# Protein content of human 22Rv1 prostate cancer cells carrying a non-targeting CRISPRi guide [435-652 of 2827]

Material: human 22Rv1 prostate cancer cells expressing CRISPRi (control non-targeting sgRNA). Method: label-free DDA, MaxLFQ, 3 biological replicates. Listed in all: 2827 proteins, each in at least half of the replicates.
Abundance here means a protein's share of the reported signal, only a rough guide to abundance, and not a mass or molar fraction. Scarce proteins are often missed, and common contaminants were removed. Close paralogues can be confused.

| Gene | Protein name | Amount (%) |
| --- | --- | --- |
| SRP9 | Signal recognition particle 9 kDa protein | 0.043 |
| TBCE | Tubulin-specific chaperone E | 0.043 |
| SERBP1 | SERPINE1 mRNA-binding protein 1 | 0.043 |
| ACTR2 | Actin-related protein 2 | 0.043 |
| DDX17 | Probable ATP-dependent RNA helicase DDX17 | 0.043 |
| EPPK1 | Epiplakin | 0.043 |
| ATP5PF | ATP synthase peripheral stalk subunit F6, mitochondrial | 0.043 |
| CTNNB1 | Catenin beta-1 | 0.042 |
| COPG1 | Coatomer subunit gamma-1 | 0.042 |
| RBBP7 | Histone-binding protein RBBP7 | 0.042 |
| TPM3 | Tropomyosin alpha-3 chain | 0.042 |
| RPL29 | Large ribosomal subunit protein eL29 | 0.042 |
| CTNNA1 | Catenin alpha-1 | 0.042 |
| CAND1 | Cullin-associated NEDD8-dissociated protein 1 | 0.042 |
| CYFIP1 | Cytoplasmic FMR1-interacting protein 1 | 0.042 |
| EIF3I | Eukaryotic translation initiation factor 3 subunit I | 0.041 |
| VIL1 | Villin-1 | 0.041 |
| FAM111B | Serine protease FAM111B | 0.041 |
| AK4 | Adenylate kinase 4, mitochondrial | 0.041 |
| HNRNPAB | Heterogeneous nuclear ribonucleoprotein A/B | 0.041 |
| WDR1 | WD repeat-containing protein 1 | 0.041 |
| EWSR1 | RNA-binding protein EWS | 0.041 |
| CSE1L | Exportin-2 | 0.041 |
| COMT | Catechol O-methyltransferase | 0.04 |
| COX6C | Cytochrome c oxidase subunit 6C | 0.04 |
| PFDN6 | Prefoldin subunit 6 | 0.04 |
| HADH | Hydroxyacyl-coenzyme A dehydrogenase, mitochondrial | 0.04 |
| PSMC2 | 26S proteasome regulatory subunit 7 | 0.04 |
| TPP1 | Tripeptidyl-peptidase 1 | 0.039 |
| AARS1 | Alanine--tRNA ligase, cytoplasmic | 0.039 |
| DHX15 | ATP-dependent RNA helicase DHX15 | 0.039 |
| BPNT1 | 3'(2'),5'-bisphosphate nucleotidase 1 | 0.039 |
| UBE2I | SUMO-conjugating enzyme UBC9 | 0.039 |
| CBX5 | Chromobox protein homolog 5 | 0.039 |
| HDGF | Hepatoma-derived growth factor | 0.039 |
| HSPB6 | Heat shock protein beta-6 | 0.039 |
| SKP1 | S-phase kinase-associated protein 1 | 0.039 |
| ATP6V1B2 | V-type proton ATPase subunit B, brain isoform | 0.039 |
| GATD3B | Putative glutamine amidotransferase-like class 1 domain-containing protein 3B, mitochondrial | 0.039 |
| APEH | Acylamino-acid-releasing enzyme | 0.039 |
| PLS3 | Plastin-3 | 0.039 |
| PFDN2 | Prefoldin subunit 2 | 0.039 |
| RSL1D1 | Ribosomal L1 domain-containing protein 1 | 0.039 |
| PCBD1 | Pterin-4-alpha-carbinolamine dehydratase | 0.039 |
| NOP56 | Nucleolar protein 56 | 0.038 |
| SUB1 | Activated RNA polymerase II transcriptional coactivator p15 | 0.038 |
| MTCH2 | Mitochondrial carrier homolog 2 | 0.038 |
| IPO4 | Importin-4 | 0.038 |
| BTF3L4 | Transcription factor BTF3 homolog 4 | 0.038 |
| MT-CO2 | Cytochrome c oxidase subunit 2 | 0.038 |
| TRAP1 | Heat shock protein 75 kDa, mitochondrial | 0.038 |
| GSPT2 | Eukaryotic peptide chain release factor GTP-binding subunit ERF3B | 0.038 |
| PSMA5 | Proteasome subunit alpha type-5 | 0.038 |
| AP1B1 | AP-1 complex subunit beta-1 | 0.038 |
| CSTB | Cystatin-B | 0.038 |
| ALDH18A1 | Delta-1-pyrroline-5-carboxylate synthase | 0.038 |
| IARS2 | Isoleucine--tRNA ligase, mitochondrial | 0.037 |
| ALDH9A1 | 4-trimethylaminobutyraldehyde dehydrogenase | 0.037 |
| PRPF19 | Pre-mRNA-processing factor 19 | 0.037 |
| PNP | Purine nucleoside phosphorylase | 0.037 |
| DSTN | Destrin | 0.037 |
| IMMT | MICOS complex subunit MIC60 | 0.037 |
| EEF1D | Elongation factor 1-delta | 0.037 |
| COX6B1 | Cytochrome c oxidase subunit 6B1 | 0.037 |
| ASNS | Asparagine synthetase [glutamine-hydrolyzing] | 0.037 |
| PSMA1 | Proteasome subunit alpha type-1 | 0.037 |
| APEX1 | DNA repair nuclease/redox regulator APEX1 | 0.037 |
| NUDC | Nuclear migration protein nudC | 0.037 |
| HP1BP3 | Heterochromatin protein 1-binding protein 3 | 0.036 |
| CYB5B | Cytochrome b5 type B | 0.036 |
| DCTN4 | Dynactin subunit 4 | 0.036 |
| TAF15 | TATA-binding protein-associated factor 2N | 0.036 |
| NARS1 | Asparagine--tRNA ligase, cytoplasmic | 0.036 |
| UBE2L3 | Ubiquitin-conjugating enzyme E2 L3 | 0.036 |
| PSMB1 | Proteasome subunit beta type-1 | 0.036 |
| AK1 | Adenylate kinase isoenzyme 1 | 0.036 |
| GOLGA2 | Golgin subfamily A member 2 | 0.036 |
| DUT | Deoxyuridine 5'-triphosphate nucleotidohydrolase, mitochondrial | 0.036 |
| FEN1 | Flap endonuclease 1 | 0.036 |
| NOLC1 | Nucleolar and coiled-body phosphoprotein 1 | 0.036 |
| GSS | Glutathione synthetase | 0.036 |
| MRPL16 | Large ribosomal subunit protein uL16m | 0.036 |
| SNRPD2 | Small nuclear ribonucleoprotein Sm D2 | 0.036 |
| PSPC1 | Paraspeckle component 1 | 0.036 |
| SMU1 | WD40 repeat-containing protein SMU1 | 0.036 |
| HNRNPA0 | Heterogeneous nuclear ribonucleoprotein A0 | 0.035 |
| SNRNP200 | U5 small nuclear ribonucleoprotein 200 kDa helicase | 0.035 |
| API5 | Apoptosis inhibitor 5 | 0.035 |
| CIP2A | Protein CIP2A | 0.035 |
| PSMC6 | 26S proteasome regulatory subunit 10B | 0.035 |
| TECR | Very-long-chain enoyl-CoA reductase | 0.035 |
| MTPN | Myotrophin | 0.035 |
| MARCKS | Myristoylated alanine-rich C-kinase substrate | 0.035 |
| ADAR | Double-stranded RNA-specific adenosine deaminase | 0.035 |
| PSMA4 | Proteasome subunit alpha type-4 | 0.035 |
| EIF3C | Eukaryotic translation initiation factor 3 subunit C | 0.034 |
| PEG10 | Retrotransposon-derived protein PEG10 | 0.034 |
| DNPH1 | 5-hydroxymethyl-dUMP N-hydrolase | 0.034 |
| ACADM | Medium-chain specific acyl-CoA dehydrogenase, mitochondrial | 0.034 |
| U2AF2 | Splicing factor U2AF 65 kDa subunit | 0.034 |
| RBM3 | RNA-binding protein 3 | 0.034 |
| RRM1 | Ribonucleoside-diphosphate reductase large subunit | 0.034 |
| SUPT16H | FACT complex subunit SPT16 | 0.034 |
| SEPTIN11 | Septin-11 | 0.034 |
| COPA | Coatomer subunit alpha | 0.034 |
| ECI1 | Enoyl-CoA delta isomerase 1, mitochondrial | 0.034 |
| RNH1 | Ribonuclease inhibitor | 0.033 |
| PYCR2 | Pyrroline-5-carboxylate reductase 2 | 0.033 |
| NUP210 | Nuclear pore membrane glycoprotein 210 | 0.033 |
| TOMM5 | Mitochondrial import receptor subunit TOM5 homolog | 0.033 |
| G3BP2 | Ras GTPase-activating protein-binding protein 2 | 0.033 |
| NDUFA4 | Cytochrome c oxidase subunit NDUFA4 | 0.033 |
| PSMA2 | Proteasome subunit alpha type-2 | 0.033 |
| PSMD1 | 26S proteasome non-ATPase regulatory subunit 1 | 0.033 |
| ABCE1 | ATP-binding cassette sub-family E member 1 | 0.033 |
| HSD17B10 | 3-hydroxyacyl-CoA dehydrogenase type-2 | 0.033 |
| PDCD6 | Programmed cell death protein 6 | 0.033 |
| RAB11B | Ras-related protein Rab-11B | 0.033 |
| NUCB1 | Nucleobindin-1 | 0.033 |
| SUMO1 | Small ubiquitin-related modifier 1 | 0.033 |
| MCTS1 | Malignant T-cell-amplified sequence 1 | 0.033 |
| CISD1 | CDGSH iron-sulfur domain-containing protein 1 | 0.033 |
| GGH | Gamma-glutamyl hydrolase | 0.032 |
| PPP1R14B | Protein phosphatase 1 regulatory subunit 14B | 0.032 |
| SSRP1 | FACT complex subunit SSRP1 | 0.032 |
| DARS1 | Aspartate--tRNA ligase, cytoplasmic | 0.032 |
| GPX4 | Phospholipid hydroperoxide glutathione peroxidase GPX4 | 0.032 |
| DDX1 | ATP-dependent RNA helicase DDX1 | 0.032 |
| WARS1 | Tryptophan--tRNA ligase, cytoplasmic | 0.032 |
| QARS1 | Glutamine--tRNA ligase | 0.032 |
| CAPZB | F-actin-capping protein subunit beta | 0.032 |
| RPS29 | Small ribosomal subunit protein uS14 | 0.032 |
| CSNK2A1 | Casein kinase II subunit alpha | 0.031 |
| EFTUD2 | 116 kDa U5 small nuclear ribonucleoprotein component | 0.031 |
| HNRNPUL2 | Heterogeneous nuclear ribonucleoprotein U-like protein 2 | 0.031 |
| THRAP3 | Thyroid hormone receptor-associated protein 3 | 0.031 |
| SRRT | Serrate RNA effector molecule homolog | 0.031 |
| NAPA | Alpha-soluble NSF attachment protein | 0.031 |
| PSMC5 | 26S proteasome regulatory subunit 8 | 0.031 |
| GMPS | GMP synthase [glutamine-hydrolyzing] | 0.031 |
| MCM2 | DNA replication licensing factor MCM2 | 0.031 |
| SAE1 | SUMO-activating enzyme subunit 1 | 0.031 |
| DYNLL2 | Dynein light chain 2, cytoplasmic | 0.031 |
| PDLIM5 | PDZ and LIM domain protein 5 | 0.031 |
| TXN2 | Thioredoxin, mitochondrial | 0.03 |
| RANGAP1 | Ran GTPase-activating protein 1 | 0.03 |
| ACTR3 | Actin-related protein 3 | 0.03 |
| ANXA2 | Annexin A2 | 0.03 |
| PSMC3 | 26S proteasome regulatory subunit 6A | 0.03 |
| ESD | S-formylglutathione hydrolase | 0.03 |
| RCC2 | Protein RCC2 | 0.03 |
| GARS1 | Glycine--tRNA ligase | 0.03 |
| LRBA | Lipopolysaccharide-responsive and beige-like anchor protein | 0.03 |
| MCM6 | DNA replication licensing factor MCM6 | 0.03 |
| DHFR | Dihydrofolate reductase | 0.03 |
| EIF3B | Eukaryotic translation initiation factor 3 subunit B | 0.03 |
| SRSF9 | Serine/arginine-rich splicing factor 9 | 0.03 |
| RPL22 | Large ribosomal subunit protein eL22 | 0.03 |
| RUVBL1 | RuvB-like 1 | 0.029 |
| EIF3L | Eukaryotic translation initiation factor 3 subunit L | 0.029 |
| CTPS1 | CTP synthase 1 | 0.029 |
| HMGN5 | High mobility group nucleosome-binding domain-containing protein 5 | 0.029 |
| IARS1 | Isoleucine--tRNA ligase, cytoplasmic | 0.029 |
| KARS1 | Lysine--tRNA ligase | 0.029 |
| NAMPT | Nicotinamide phosphoribosyltransferase | 0.029 |
| PRPF8 | Pre-mRNA-processing-splicing factor 8 | 0.029 |
| HNRNPDL | Heterogeneous nuclear ribonucleoprotein D-like | 0.029 |
| IDH2 | Isocitrate dehydrogenase [NADP], mitochondrial | 0.029 |
| MYL12B | Myosin regulatory light chain 12B | 0.029 |
| HNRNPH3 | Heterogeneous nuclear ribonucleoprotein H3 | 0.029 |
| DYNC1H1 | Cytoplasmic dynein 1 heavy chain 1 | 0.029 |
| COPB1 | Coatomer subunit beta | 0.029 |
| YWHAH | 14-3-3 protein eta | 0.029 |
| PSMC1 | 26S proteasome regulatory subunit 4 | 0.029 |
| NDUFS1 | NADH-ubiquinone oxidoreductase 75 kDa subunit, mitochondrial | 0.029 |
| STT3A | Dolichyl-diphosphooligosaccharide--protein glycosyltransferase subunit STT3A | 0.028 |
| ARPC1B | Actin-related protein 2/3 complex subunit 1B | 0.028 |
| TXNRD1 | Thioredoxin reductase 1, cytoplasmic | 0.028 |
| CKAP4 | Cytoskeleton-associated protein 4 | 0.028 |
| RPL22L1 | Ribosomal protein eL22-like | 0.028 |
| IMPA1 | Inositol monophosphatase 1 | 0.028 |
| GFUS | GDP-L-fucose synthase | 0.028 |
| YARS1 | Tyrosine--tRNA ligase, cytoplasmic | 0.028 |
| SSR4 | Translocon-associated protein subunit delta | 0.028 |
| CTTN | Src substrate cortactin | 0.028 |
| UQCRH | Cytochrome b-c1 complex subunit 6, mitochondrial | 0.028 |
| SOD2 | Superoxide dismutase [Mn], mitochondrial | 0.028 |
| UQCRB | Cytochrome b-c1 complex subunit 7 | 0.028 |
| H2BC13 | Histone H2B type 1-L | 0.028 |
| MAPRE1 | Microtubule-associated protein RP/EB family member 1 | 0.028 |
| RBM39 | RNA-binding protein 39 | 0.028 |
| CLPP | ATP-dependent Clp protease proteolytic subunit, mitochondrial | 0.028 |
| CDH1 | Cadherin-1 | 0.028 |
| CLNS1A | Methylosome subunit pICln | 0.028 |
| LAMTOR5 | Ragulator complex protein LAMTOR5 | 0.028 |
| KIF5B | Kinesin-1 heavy chain | 0.028 |
| EIF4G1 | Eukaryotic translation initiation factor 4 gamma 1 | 0.028 |
| SF3A1 | Splicing factor 3A subunit 1 | 0.028 |
| RPL10 | Large ribosomal subunit protein uL16 | 0.028 |
| TXNDC17 | Thioredoxin domain-containing protein 17 | 0.028 |
| TPD52 | Tumor protein D52 | 0.027 |
| GFPT2 | Glutamine--fructose-6-phosphate aminotransferase [isomerizing] 2 | 0.027 |
| PDCD6IP | Programmed cell death 6-interacting protein | 0.027 |
| CRAT | Carnitine O-acetyltransferase | 0.027 |
| NME1 | Nucleoside diphosphate kinase A | 0.027 |
| TMED7 | Transmembrane emp24 domain-containing protein 7 | 0.027 |
| USP5 | Ubiquitin carboxyl-terminal hydrolase 5 | 0.027 |
| NOP2 | 28S rRNA (cytosine(4447)-C(5))-methyltransferase | 0.027 |
| LUC7L2 | Putative RNA-binding protein Luc7-like 2 | 0.027 |
| FKBP1A | Peptidyl-prolyl cis-trans isomerase FKBP1A | 0.027 |
| UBAP2L | Ubiquitin-associated protein 2-like | 0.027 |
| TOMM22 | Mitochondrial import receptor subunit TOM22 homolog | 0.027 |
| MAPK1 | Mitogen-activated protein kinase 1 | 0.027 |
| TKFC | Triokinase/FMN cyclase | 0.027 |
| PAK2 | Serine/threonine-protein kinase PAK 2 | 0.027 |
| RTCB | RNA-splicing ligase RtcB homolog | 0.027 |
| ARCN1 | Coatomer subunit delta | 0.027 |
| DPYSL3 | Dihydropyrimidinase-related protein 3 | 0.027 |